Proteome of unstimulated mouse CD4+ T cells transduced with an empty vector (rows 1–240 of 7680)

Primary mouse CD4+ T cells were transduced with an empty control vector and then left without stimulation before whole-cell lysis for label-free DIA proteomics. These cells are the baseline for a study of the forkhead transcription factor FOXK1, which is linked to the control of cellular metabolism.

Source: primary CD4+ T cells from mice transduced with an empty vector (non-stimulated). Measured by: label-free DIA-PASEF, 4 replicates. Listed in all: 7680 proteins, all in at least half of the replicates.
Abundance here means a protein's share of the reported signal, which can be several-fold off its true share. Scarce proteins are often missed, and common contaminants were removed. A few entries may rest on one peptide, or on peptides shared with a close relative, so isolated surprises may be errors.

{"Symbol": "H4c1", "Accession": "P62806", "Amount (%)": 0.7, "Detected in": "4/4"}
{"Symbol": "Ldha", "Accession": "P06151", "Amount (%)": 0.53, "Detected in": "4/4"}
{"Symbol": "H1-5", "Accession": "P43276", "Amount (%)": 0.49, "Detected in": "4/4"}
{"Symbol": "Gapdh", "Accession": "S4R1W8", "Amount (%)": 0.44, "Detected in": "4/4"}
{"Symbol": "Ppia", "Accession": "P17742", "Amount (%)": 0.44, "Detected in": "4/4"}
{"Symbol": "Actb", "Accession": "E9Q5F4", "Amount (%)": 0.42, "Detected in": "4/4"}
{"Symbol": "Eno1", "Accession": "P17182", "Amount (%)": 0.41, "Detected in": "4/4"}
{"Symbol": "Tuba4a", "Accession": "P68368", "Amount (%)": 0.4, "Detected in": "4/4"}
{"Symbol": "Aldoa", "Accession": "P05064", "Amount (%)": 0.39, "Detected in": "4/4"}
{"Symbol": "H1-4", "Accession": "P43274", "Amount (%)": 0.39, "Detected in": "4/4"}
{"Symbol": "H1-1", "Accession": "P43275", "Amount (%)": 0.38, "Detected in": "4/4"}
{"Symbol": "Ncl", "Accession": "P09405", "Amount (%)": 0.37, "Detected in": "4/4"}
{"Symbol": "Ywhae", "Accession": "P62259", "Amount (%)": 0.37, "Detected in": "4/4"}
{"Symbol": "Pkm", "Accession": "P52480", "Amount (%)": 0.37, "Detected in": "4/4"}
{"Symbol": "Pfn1", "Accession": "P62962", "Amount (%)": 0.36, "Detected in": "4/4"}
{"Symbol": "Txn", "Accession": "P10639", "Amount (%)": 0.36, "Detected in": "4/4"}
{"Symbol": "Eef1a1", "Accession": "P10126", "Amount (%)": 0.35, "Detected in": "4/4"}
{"Symbol": "Eef2", "Accession": "P58252", "Amount (%)": 0.35, "Detected in": "4/4"}
{"Symbol": "Actbl2", "Accession": "Q8BFZ3", "Amount (%)": 0.35, "Detected in": "4/4"}
{"Symbol": "Npm1", "Accession": "Q61937", "Amount (%)": 0.35, "Detected in": "4/4"}
{"Symbol": "H1-2", "Accession": "P15864", "Amount (%)": 0.33, "Detected in": "4/4"}
{"Symbol": "Anp32a", "Accession": "O35381", "Amount (%)": 0.32, "Detected in": "4/4"}
{"Symbol": "Hsp90ab1", "Accession": "P11499", "Amount (%)": 0.32, "Detected in": "4/4"}
{"Symbol": "Tpi1", "Accession": "P17751", "Amount (%)": 0.31, "Detected in": "4/4"}
{"Symbol": "Hnrnpu", "Accession": "Q8VEK3", "Amount (%)": 0.31, "Detected in": "4/4"}
{"Symbol": "Mif", "Accession": "P34884", "Amount (%)": 0.3, "Detected in": "4/4"}
{"Symbol": "Coro1a", "Accession": "O89053", "Amount (%)": 0.3, "Detected in": "4/4"}
{"Symbol": "Ran", "Accession": "P62827", "Amount (%)": 0.29, "Detected in": "4/4"}
{"Symbol": "Hnrnpa2b1", "Accession": "O88569", "Amount (%)": 0.29, "Detected in": "4/4"}
{"Symbol": "Vim", "Accession": "P20152", "Amount (%)": 0.29, "Detected in": "4/4"}
{"Symbol": "H2az1/H2az2", "Accession": "P0C0S6", "Amount (%)": 0.29, "Detected in": "4/4"}
{"Symbol": "Ywhaz", "Accession": "P63101", "Amount (%)": 0.28, "Detected in": "4/4"}
{"Symbol": "Thy1", "Accession": "P01831", "Amount (%)": 0.28, "Detected in": "4/4"}
{"Symbol": "Tubb6", "Accession": "Q922F4", "Amount (%)": 0.27, "Detected in": "4/4"}
{"Symbol": "Actg1", "Accession": "F8WGM8", "Amount (%)": 0.27, "Detected in": "4/4"}
{"Symbol": "Nme1", "Accession": "P15532", "Amount (%)": 0.27, "Detected in": "4/4"}
{"Symbol": "Hmgb1", "Accession": "P63158", "Amount (%)": 0.27, "Detected in": "4/4"}
{"Symbol": "Tubb5", "Accession": "P99024", "Amount (%)": 0.27, "Detected in": "4/4"}
{"Symbol": "Hspa8", "Accession": "P63017", "Amount (%)": 0.27, "Detected in": "4/4"}
{"Symbol": "Cfl1", "Accession": "P18760", "Amount (%)": 0.26, "Detected in": "4/4"}
{"Symbol": "Rps14", "Accession": "P62264", "Amount (%)": 0.26, "Detected in": "4/4"}
{"Symbol": "Rpl12", "Accession": "P35979", "Amount (%)": 0.26, "Detected in": "4/4"}
{"Symbol": "Rps25", "Accession": "P62852", "Amount (%)": 0.25, "Detected in": "4/4"}
{"Symbol": "Rps27a", "Accession": "P62983", "Amount (%)": 0.25, "Detected in": "4/4"}
{"Symbol": "Rpl8", "Accession": "P62918", "Amount (%)": 0.25, "Detected in": "4/4"}
{"Symbol": "Atp5f1b", "Accession": "P56480", "Amount (%)": 0.25, "Detected in": "4/4"}
{"Symbol": "Hmgb2", "Accession": "P30681", "Amount (%)": 0.25, "Detected in": "4/4"}
{"Symbol": "H3c1/H3c2", "Accession": "P68433", "Amount (%)": 0.25, "Detected in": "4/4"}
{"Symbol": "Ptma", "Accession": "P26350", "Amount (%)": 0.25, "Detected in": "4/4"}
{"Symbol": "Tuba3a", "Accession": "P05214", "Amount (%)": 0.24, "Detected in": "4/4"}
{"Symbol": "Pgk1", "Accession": "P09411", "Amount (%)": 0.23, "Detected in": "4/4"}
{"Symbol": "Hspa5", "Accession": "P20029", "Amount (%)": 0.23, "Detected in": "4/4"}
{"Symbol": "Macroh2a1", "Accession": "Q9QZQ8", "Amount (%)": 0.23, "Detected in": "4/4"}
{"Symbol": "Atp5a1", "Accession": "D3Z6F5", "Amount (%)": 0.23, "Detected in": "4/4"}
{"Symbol": "Ptbp1", "Accession": "P17225", "Amount (%)": 0.23, "Detected in": "4/4"}
{"Symbol": "Rps7", "Accession": "P62082", "Amount (%)": 0.23, "Detected in": "4/4"}
{"Symbol": "H1-3", "Accession": "P43277", "Amount (%)": 0.22, "Detected in": "4/4"}
{"Symbol": "Rps18", "Accession": "P62270", "Amount (%)": 0.22, "Detected in": "4/4"}
{"Symbol": "Stmn2", "Accession": "P55821", "Amount (%)": 0.22, "Detected in": "3/4"}
{"Symbol": "Slc25a5", "Accession": "P51881", "Amount (%)": 0.22, "Detected in": "4/4"}
{"Symbol": "Rps8", "Accession": "P62242", "Amount (%)": 0.21, "Detected in": "4/4"}
{"Symbol": "Lcp1", "Accession": "Q61233", "Amount (%)": 0.21, "Detected in": "4/4"}
{"Symbol": "Arhgdia", "Accession": "Q99PT1", "Amount (%)": 0.21, "Detected in": "4/4"}
{"Symbol": "Tubb4a", "Accession": "Q9D6F9", "Amount (%)": 0.21, "Detected in": "4/4"}
{"Symbol": "Trap1", "Accession": "Q9CQN1", "Amount (%)": 0.21, "Detected in": "4/4"}
{"Symbol": "Rplp0", "Accession": "P14869", "Amount (%)": 0.2, "Detected in": "4/4"}
{"Symbol": "Hnrnpa1", "Accession": "P49312", "Amount (%)": 0.2, "Detected in": "4/4"}
{"Symbol": "Hnrnpa3", "Accession": "Q8BG05", "Amount (%)": 0.2, "Detected in": "4/4"}
{"Symbol": "Rpl3", "Accession": "P27659", "Amount (%)": 0.2, "Detected in": "4/4"}
{"Symbol": "Msn", "Accession": "P26041", "Amount (%)": 0.2, "Detected in": "4/4"}
{"Symbol": "Rps23", "Accession": "P62267", "Amount (%)": 0.2, "Detected in": "4/4"}
{"Symbol": "Hnrnpab", "Accession": "Q99020", "Amount (%)": 0.2, "Detected in": "4/4"}
{"Symbol": "Rplp2", "Accession": "P99027", "Amount (%)": 0.2, "Detected in": "4/4"}
{"Symbol": "Rack1", "Accession": "P68040", "Amount (%)": 0.2, "Detected in": "4/4"}
{"Symbol": "H2aj", "Accession": "Q8R1M2", "Amount (%)": 0.2, "Detected in": "4/4"}
{"Symbol": "Rpl23a", "Accession": "P62751", "Amount (%)": 0.19, "Detected in": "4/4"}
{"Symbol": "Sfn", "Accession": "O70456", "Amount (%)": 0.19, "Detected in": "4/4"}
{"Symbol": "Arhgdib", "Accession": "Q61599", "Amount (%)": 0.19, "Detected in": "4/4"}
{"Symbol": "Rpl22", "Accession": "P67984", "Amount (%)": 0.19, "Detected in": "4/4"}
{"Symbol": "Hnrnpk", "Accession": "B2M1R6", "Amount (%)": 0.19, "Detected in": "4/4"}
{"Symbol": "Rps9", "Accession": "Q6ZWN5", "Amount (%)": 0.19, "Detected in": "4/4"}
{"Symbol": "Rps13", "Accession": "P62301", "Amount (%)": 0.19, "Detected in": "4/4"}
{"Symbol": "Rps3", "Accession": "P62908", "Amount (%)": 0.19, "Detected in": "4/4"}
{"Symbol": "Rps4x", "Accession": "P62702", "Amount (%)": 0.19, "Detected in": "4/4"}
{"Symbol": "Hspe1", "Accession": "Q64433", "Amount (%)": 0.19, "Detected in": "4/4"}
{"Symbol": "Pcna", "Accession": "P17918", "Amount (%)": 0.19, "Detected in": "4/4"}
{"Symbol": "Sumo2", "Accession": "P61957", "Amount (%)": 0.19, "Detected in": "4/4"}
{"Symbol": "Hspd1", "Accession": "P63038", "Amount (%)": 0.18, "Detected in": "4/4"}
{"Symbol": "Stmn1", "Accession": "P54227", "Amount (%)": 0.18, "Detected in": "4/4"}
{"Symbol": "Sod1", "Accession": "P08228", "Amount (%)": 0.18, "Detected in": "4/4"}
{"Symbol": "Hsp90aa1", "Accession": "P07901", "Amount (%)": 0.18, "Detected in": "4/4"}
{"Symbol": "Ddx5", "Accession": "Q61656", "Amount (%)": 0.18, "Detected in": "4/4"}
{"Symbol": "Set", "Accession": "Q9EQU5", "Amount (%)": 0.18, "Detected in": "4/4"}
{"Symbol": "Rpl15", "Accession": "Q9CZM2", "Amount (%)": 0.18, "Detected in": "4/4"}
{"Symbol": "Rpl26", "Accession": "P61255", "Amount (%)": 0.18, "Detected in": "4/4"}
{"Symbol": "Rps19", "Accession": "Q9CZX8", "Amount (%)": 0.18, "Detected in": "4/4"}
{"Symbol": "Rps11", "Accession": "P62281", "Amount (%)": 0.18, "Detected in": "4/4"}
{"Symbol": "Rps16", "Accession": "P14131", "Amount (%)": 0.17, "Detected in": "4/4"}
{"Symbol": "Tagln2", "Accession": "Q9WVA4", "Amount (%)": 0.17, "Detected in": "4/4"}
{"Symbol": "Rpl24", "Accession": "Q8BP67", "Amount (%)": 0.17, "Detected in": "4/4"}
{"Symbol": "Rpl7a", "Accession": "P12970", "Amount (%)": 0.17, "Detected in": "4/4"}
{"Symbol": "Hsp90b1", "Accession": "P08113", "Amount (%)": 0.17, "Detected in": "4/4"}
{"Symbol": "Srsf1", "Accession": "Q6PDM2", "Amount (%)": 0.17, "Detected in": "4/4"}
{"Symbol": "Rps15a", "Accession": "P62245", "Amount (%)": 0.17, "Detected in": "4/4"}
{"Symbol": "Gimap4", "Accession": "Q99JY3", "Amount (%)": 0.16, "Detected in": "4/4"}
{"Symbol": "Tpm4", "Accession": "Q6IRU2", "Amount (%)": 0.16, "Detected in": "4/4"}
{"Symbol": "Rpl27", "Accession": "P61358", "Amount (%)": 0.16, "Detected in": "4/4"}
{"Symbol": "Rpl31", "Accession": "P62900", "Amount (%)": 0.16, "Detected in": "4/4"}
{"Symbol": "Prdx1", "Accession": "P35700", "Amount (%)": 0.16, "Detected in": "4/4"}
{"Symbol": "Lmnb1", "Accession": "P14733", "Amount (%)": 0.16, "Detected in": "4/4"}
{"Symbol": "Rpl27a", "Accession": "P14115", "Amount (%)": 0.16, "Detected in": "4/4"}
{"Symbol": "Rpl11", "Accession": "Q9CXW4", "Amount (%)": 0.16, "Detected in": "4/4"}
{"Symbol": "Myl6", "Accession": "Q60605", "Amount (%)": 0.15, "Detected in": "4/4"}
{"Symbol": "Clic1", "Accession": "Q9Z1Q5", "Amount (%)": 0.15, "Detected in": "4/4"}
{"Symbol": "Pcbp1", "Accession": "P60335", "Amount (%)": 0.15, "Detected in": "4/4"}
{"Symbol": "Pgam1", "Accession": "Q9DBJ1", "Amount (%)": 0.15, "Detected in": "4/4"}
{"Symbol": "Lgals1", "Accession": "P16045", "Amount (%)": 0.15, "Detected in": "4/4"}
{"Symbol": "Tpm3", "Accession": "E9Q7Q3", "Amount (%)": 0.15, "Detected in": "4/4"}
{"Symbol": "Hbb-bs", "Accession": "A8DUK4", "Amount (%)": 0.15, "Detected in": "4/4"}
{"Symbol": "Tubb4b", "Accession": "P68372", "Amount (%)": 0.15, "Detected in": "4/4"}
{"Symbol": "Alb", "Accession": "P07724", "Amount (%)": 0.15, "Detected in": "4/4"}
{"Symbol": "Srsf6", "Accession": "Q3TWW8", "Amount (%)": 0.15, "Detected in": "4/4"}
{"Symbol": "Tkt", "Accession": "P40142", "Amount (%)": 0.15, "Detected in": "4/4"}
{"Symbol": "Rac2", "Accession": "Q05144", "Amount (%)": 0.15, "Detected in": "4/4"}
{"Symbol": "Rpl13", "Accession": "P47963", "Amount (%)": 0.15, "Detected in": "4/4"}
{"Symbol": "Anp32b", "Accession": "Q9EST5", "Amount (%)": 0.15, "Detected in": "4/4"}
{"Symbol": "Rab33b", "Accession": "O35963", "Amount (%)": 0.15, "Detected in": "4/4"}
{"Symbol": "Rpl7", "Accession": "P14148", "Amount (%)": 0.14, "Detected in": "4/4"}
{"Symbol": "Mdh2", "Accession": "P08249", "Amount (%)": 0.14, "Detected in": "4/4"}
{"Symbol": "Rps3a", "Accession": "P97351", "Amount (%)": 0.14, "Detected in": "4/4"}
{"Symbol": "Rps29", "Accession": "P62274", "Amount (%)": 0.14, "Detected in": "4/4"}
{"Symbol": "H2-K1", "Accession": "P01901", "Amount (%)": 0.14, "Detected in": "4/4"}
{"Symbol": "Rps6", "Accession": "P62754", "Amount (%)": 0.14, "Detected in": "4/4"}
{"Symbol": "Pa2g4", "Accession": "P50580", "Amount (%)": 0.14, "Detected in": "4/4"}
{"Symbol": "Rpl4", "Accession": "Q9D8E6", "Amount (%)": 0.14, "Detected in": "4/4"}
{"Symbol": "Rpl5", "Accession": "P47962", "Amount (%)": 0.14, "Detected in": "4/4"}
{"Symbol": "Pdia3", "Accession": "P27773", "Amount (%)": 0.14, "Detected in": "4/4"}
{"Symbol": "Eef1g", "Accession": "Q9D8N0", "Amount (%)": 0.14, "Detected in": "4/4"}
{"Symbol": "Rpl18a", "Accession": "P62717", "Amount (%)": 0.14, "Detected in": "4/4"}
{"Symbol": "Tpm1", "Accession": "G5E8R2", "Amount (%)": 0.14, "Detected in": "4/4"}
{"Symbol": "Rpl10", "Accession": "Q6ZWV3", "Amount (%)": 0.14, "Detected in": "4/4"}
{"Symbol": "Calr", "Accession": "P14211", "Amount (%)": 0.14, "Detected in": "4/4"}
{"Symbol": "Eef1d", "Accession": "D3Z7N2", "Amount (%)": 0.14, "Detected in": "4/4"}
{"Symbol": "Srsf3", "Accession": "P84104", "Amount (%)": 0.14, "Detected in": "4/4"}
{"Symbol": "Cbx3", "Accession": "P23198", "Amount (%)": 0.13, "Detected in": "4/4"}
{"Symbol": "Rps20", "Accession": "P60867", "Amount (%)": 0.13, "Detected in": "4/4"}
{"Symbol": "Sh3bgrl3", "Accession": "Q91VW3", "Amount (%)": 0.13, "Detected in": "4/4"}
{"Symbol": "Taf15", "Accession": "Q8BQ46", "Amount (%)": 0.13, "Detected in": "4/4"}
{"Symbol": "Rpl19", "Accession": "P84099", "Amount (%)": 0.13, "Detected in": "4/4"}
{"Symbol": "Slc25a3", "Accession": "Q8VEM8", "Amount (%)": 0.13, "Detected in": "4/4"}
{"Symbol": "Phgdh", "Accession": "Q61753", "Amount (%)": 0.13, "Detected in": "4/4"}
{"Symbol": "Rpsa", "Accession": "P14206", "Amount (%)": 0.13, "Detected in": "4/4"}
{"Symbol": "Atp5f1a", "Accession": "Q03265", "Amount (%)": 0.13, "Detected in": "4/4"}
{"Symbol": "Fau", "Accession": "P62862", "Amount (%)": 0.13, "Detected in": "4/4"}
{"Symbol": "Rpl34", "Accession": "Q9D1R9", "Amount (%)": 0.13, "Detected in": "4/4"}
{"Symbol": "Calm1/Calm2/Calm3", "Accession": "P0DP26", "Amount (%)": 0.13, "Detected in": "4/4"}
{"Symbol": "Rpl21", "Accession": "O09167", "Amount (%)": 0.13, "Detected in": "4/4"}
{"Symbol": "Rpl35a", "Accession": "O55142", "Amount (%)": 0.13, "Detected in": "4/4"}
{"Symbol": "Gm20390", "Accession": "E9PZF0", "Amount (%)": 0.13, "Detected in": "4/4"}
{"Symbol": "Sub1", "Accession": "P11031", "Amount (%)": 0.13, "Detected in": "4/4"}
{"Symbol": "Rpl17", "Accession": "Q9CPR4", "Amount (%)": 0.12, "Detected in": "4/4"}
{"Symbol": "Rap1a", "Accession": "P62835", "Amount (%)": 0.12, "Detected in": "4/4"}
{"Symbol": "Hnrnpl", "Accession": "G5E924", "Amount (%)": 0.12, "Detected in": "4/4"}
{"Symbol": "Arpc2", "Accession": "Q9CVB6", "Amount (%)": 0.12, "Detected in": "4/4"}
{"Symbol": "H2bc14", "Accession": "P10854", "Amount (%)": 0.12, "Detected in": "4/4"}
{"Symbol": "Rbmx", "Accession": "Q9WV02", "Amount (%)": 0.12, "Detected in": "4/4"}
{"Symbol": "Rpl10a", "Accession": "A0A3B2WBL1", "Amount (%)": 0.12, "Detected in": "4/4"}
{"Symbol": "Rps28", "Accession": "P62858", "Amount (%)": 0.12, "Detected in": "4/4"}
{"Symbol": "Eif4a1", "Accession": "P60843", "Amount (%)": 0.12, "Detected in": "4/4"}
{"Symbol": "Hspa9", "Accession": "P38647", "Amount (%)": 0.12, "Detected in": "4/4"}
{"Symbol": "Gpi", "Accession": "P06745", "Amount (%)": 0.12, "Detected in": "4/4"}
{"Symbol": "Fkbp1a", "Accession": "P26883", "Amount (%)": 0.12, "Detected in": "4/4"}
{"Symbol": "Snrpd3", "Accession": "P62320", "Amount (%)": 0.12, "Detected in": "4/4"}
{"Symbol": "Hnrnpr", "Accession": "Q8VHM5", "Amount (%)": 0.12, "Detected in": "4/4"}
{"Symbol": "Rbm3", "Accession": "O89086", "Amount (%)": 0.12, "Detected in": "4/4"}
{"Symbol": "Lsp1", "Accession": "P19973", "Amount (%)": 0.12, "Detected in": "4/4"}
{"Symbol": "Srsf7", "Accession": "Q8BL97", "Amount (%)": 0.12, "Detected in": "4/4"}
{"Symbol": "Got2", "Accession": "P05202", "Amount (%)": 0.12, "Detected in": "4/4"}
{"Symbol": "Tmpo", "Accession": "Q61033", "Amount (%)": 0.12, "Detected in": "4/4"}
{"Symbol": "Rpl18", "Accession": "P35980", "Amount (%)": 0.12, "Detected in": "4/4"}
{"Symbol": "Snrpg", "Accession": "P62309", "Amount (%)": 0.12, "Detected in": "4/4"}
{"Symbol": "Arpc4", "Accession": "P59999", "Amount (%)": 0.11, "Detected in": "4/4"}
{"Symbol": "Rpl6", "Accession": "P47911", "Amount (%)": 0.11, "Detected in": "4/4"}
{"Symbol": "Rpl28", "Accession": "P41105", "Amount (%)": 0.11, "Detected in": "4/4"}
{"Symbol": "Myl12a", "Accession": "Q6ZWQ9", "Amount (%)": 0.11, "Detected in": "4/4"}
{"Symbol": "Myh9", "Accession": "Q8VDD5", "Amount (%)": 0.11, "Detected in": "4/4"}
{"Symbol": "Gnai2", "Accession": "P08752", "Amount (%)": 0.11, "Detected in": "4/4"}
{"Symbol": "Hnrnpd", "Accession": "Q60668", "Amount (%)": 0.11, "Detected in": "4/4"}
{"Symbol": "Hint1", "Accession": "P70349", "Amount (%)": 0.11, "Detected in": "4/4"}
{"Symbol": "Rpl14", "Accession": "Q9CR57", "Amount (%)": 0.11, "Detected in": "4/4"}
{"Symbol": "Snrpd2", "Accession": "P62317", "Amount (%)": 0.11, "Detected in": "4/4"}
{"Symbol": "Rps21", "Accession": "Q9CQR2", "Amount (%)": 0.11, "Detected in": "4/4"}
{"Symbol": "Tuba1a", "Accession": "P68369", "Amount (%)": 0.11, "Detected in": "4/4"}
{"Symbol": "Eif5a", "Accession": "P63242", "Amount (%)": 0.11, "Detected in": "4/4"}
{"Symbol": "Rps2", "Accession": "P25444", "Amount (%)": 0.11, "Detected in": "4/4"}
{"Symbol": "Naca", "Accession": "P70670", "Amount (%)": 0.11, "Detected in": "4/4"}
{"Symbol": "Ywhah", "Accession": "P68510", "Amount (%)": 0.11, "Detected in": "4/4"}
{"Symbol": "Rps10", "Accession": "P63325", "Amount (%)": 0.11, "Detected in": "4/4"}
{"Symbol": "Rpl37a", "Accession": "P61514", "Amount (%)": 0.11, "Detected in": "4/4"}
{"Symbol": "Capg", "Accession": "Q99LB4", "Amount (%)": 0.11, "Detected in": "4/4"}
{"Symbol": "Anxa6", "Accession": "P14824", "Amount (%)": 0.11, "Detected in": "4/4"}
{"Symbol": "Serbp1", "Accession": "Q9CY58", "Amount (%)": 0.11, "Detected in": "4/4"}
{"Symbol": "Mdh1", "Accession": "P14152", "Amount (%)": 0.11, "Detected in": "4/4"}
{"Symbol": "Nono", "Accession": "Q99K48", "Amount (%)": 0.1, "Detected in": "4/4"}
{"Symbol": "Rps5", "Accession": "P97461", "Amount (%)": 0.1, "Detected in": "4/4"}
{"Symbol": "H2ac20/Hist2h2aa1", "Accession": "Q64523", "Amount (%)": 0.1, "Detected in": "4/4"}
{"Symbol": "Cct8", "Accession": "P42932", "Amount (%)": 0.1, "Detected in": "4/4"}
{"Symbol": "Rps27", "Accession": "Q6ZWU9", "Amount (%)": 0.1, "Detected in": "4/4"}
{"Symbol": "Rpl32", "Accession": "P62911", "Amount (%)": 0.1, "Detected in": "4/4"}
{"Symbol": "Cap1", "Accession": "P40124", "Amount (%)": 0.1, "Detected in": "4/4"}
{"Symbol": "Gnb1", "Accession": "P62874", "Amount (%)": 0.1, "Detected in": "4/4"}
{"Symbol": "Hnrnpc", "Accession": "Q9Z204", "Amount (%)": 0.1, "Detected in": "4/4"}
{"Symbol": "Ddx39b", "Accession": "Q9Z1N5", "Amount (%)": 0.1, "Detected in": "4/4"}
{"Symbol": "Rpl36a", "Accession": "P83882", "Amount (%)": 0.1, "Detected in": "4/4"}
{"Symbol": "Hnrnpm", "Accession": "Q9D0E1", "Amount (%)": 0.099, "Detected in": "4/4"}
{"Symbol": "Sfpq", "Accession": "Q8VIJ6", "Amount (%)": 0.099, "Detected in": "4/4"}
{"Symbol": "Hba", "Accession": "P01942", "Amount (%)": 0.099, "Detected in": "4/4"}
{"Symbol": "Rps27l", "Accession": "Q6ZWY3", "Amount (%)": 0.098, "Detected in": "4/4"}
{"Symbol": "Ewsr1", "Accession": "Q61545", "Amount (%)": 0.098, "Detected in": "4/4"}
{"Symbol": "Nap1l4", "Accession": "Q78ZA7", "Amount (%)": 0.098, "Detected in": "4/4"}
{"Symbol": "Vcp", "Accession": "Q01853", "Amount (%)": 0.098, "Detected in": "4/4"}
{"Symbol": "Khdrbs1", "Accession": "Q60749", "Amount (%)": 0.097, "Detected in": "4/4"}
{"Symbol": "Ptprc", "Accession": "P06800", "Amount (%)": 0.096, "Detected in": "4/4"}
{"Symbol": "Arpc1b", "Accession": "Q9WV32", "Amount (%)": 0.095, "Detected in": "4/4"}
{"Symbol": "Ahcy", "Accession": "P50247", "Amount (%)": 0.095, "Detected in": "4/4"}
{"Symbol": "Ybx1", "Accession": "P62960", "Amount (%)": 0.095, "Detected in": "4/4"}
{"Symbol": "Phb2", "Accession": "O35129", "Amount (%)": 0.095, "Detected in": "4/4"}
{"Symbol": "Rps12", "Accession": "P63323", "Amount (%)": 0.095, "Detected in": "4/4"}
{"Symbol": "Tmsb10", "Accession": "Q6ZWY8", "Amount (%)": 0.095, "Detected in": "4/4"}
{"Symbol": "Psip1", "Accession": "Q99JF8", "Amount (%)": 0.094, "Detected in": "4/4"}
{"Symbol": "Ranbp1", "Accession": "P34022", "Amount (%)": 0.093, "Detected in": "4/4"}
{"Symbol": "Atp5c1", "Accession": "Q8C2Q8", "Amount (%)": 0.093, "Detected in": "4/4"}
{"Symbol": "Rpl29", "Accession": "P47915", "Amount (%)": 0.093, "Detected in": "4/4"}
{"Symbol": "Arf5", "Accession": "P84084", "Amount (%)": 0.093, "Detected in": "4/4"}
{"Symbol": "Rpl36", "Accession": "P47964", "Amount (%)": 0.093, "Detected in": "4/4"}
{"Symbol": "Phb1", "Accession": "P67778", "Amount (%)": 0.093, "Detected in": "4/4"}
{"Symbol": "Lbr", "Accession": "Q3U9G9", "Amount (%)": 0.092, "Detected in": "4/4"}
{"Symbol": "Rpl30", "Accession": "P62889", "Amount (%)": 0.091, "Detected in": "4/4"}
{"Symbol": "Tpm3-rs7", "Accession": "D3Z2H9", "Amount (%)": 0.091, "Detected in": "4/4"}
{"Symbol": "H2ax", "Accession": "P27661", "Amount (%)": 0.091, "Detected in": "4/4"}

Histones, glycolytic enzymes (Ldha, Gapdh, Eno1, Aldoa, Pkm) and cytoskeletal proteins lead the list, as expected for small, resting lymphocytes. The leukocyte actin-binding protein coronin-1A and the mouse T-cell surface glycoprotein Thy1 rank among the most abundant proteins.